## myom2a (Myomesin 2a), Danio rerio [E7EYE1]

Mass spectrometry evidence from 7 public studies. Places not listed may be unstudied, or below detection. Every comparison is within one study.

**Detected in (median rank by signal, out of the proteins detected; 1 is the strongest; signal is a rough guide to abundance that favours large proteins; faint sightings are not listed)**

  larva; no. 63 of 6000 (1 study)
  atrium; no. 120 of 5300 (1 study)
  ventricle; no. 120 of 5000 (1 study)
  larval trunk; no. 200 of 5700 (1 study)
  heart atrium; no. 130 of 830 (1 study)
  embryo; no. 190 of 1000 (2 studies, 160 to 210)

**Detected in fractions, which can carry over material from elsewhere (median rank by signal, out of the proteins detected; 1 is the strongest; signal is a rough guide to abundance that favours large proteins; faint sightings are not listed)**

  skeletal muscle, mitochondria; no. 46 of 1100 (1 study)